## PA3173, Probable short-chain dehydrogenase, Pseudomonas aeruginosa

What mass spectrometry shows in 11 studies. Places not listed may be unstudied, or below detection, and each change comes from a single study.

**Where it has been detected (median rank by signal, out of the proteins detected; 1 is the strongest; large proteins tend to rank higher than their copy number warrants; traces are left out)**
cultured cells (Pseudomonas aeruginosa with Pseudomonas phage phiKZ)	rank 900 of 3000 (2 studies, 810 to 990)
cultured cells	rank 990 of 3100 (8 studies, middle half 870 to 1300)
cultured cells (Pseudomonas aeruginosa with Pseudomonas phage WCHPA-P1)	rank 1200 of 3400 (1 study)
intracellular in epithelial cells (Pseudomonas aeruginosa with Homo sapiens)	rank 1700 of 4200 (1 study)

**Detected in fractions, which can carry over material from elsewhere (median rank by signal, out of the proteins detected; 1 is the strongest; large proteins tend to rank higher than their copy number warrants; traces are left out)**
cultured cells, soluble fraction	rank 550 of 2200 (1 study)

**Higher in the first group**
Pseudomonas aeruginosa cultured in LB medium to early stationary phase | oxaborole-resistant mutant 5 vs wild type | 2.6x (n=4)
Pseudomonas aeruginosa cultured in LB medium to early stationary phase | oxaborole-resistant mutant 7 vs wild type | 2.5x (n=4)
Pseudomonas aeruginosa cultured in LB medium to early stationary phase | oxaborole-resistant mutant 10 vs wild type | 2.9x (n=4)
Pseudomonas aeruginosa cultured in LB medium to early stationary phase | oxaborole-resistant mutant 11 vs wild type | 3.2x (n=4)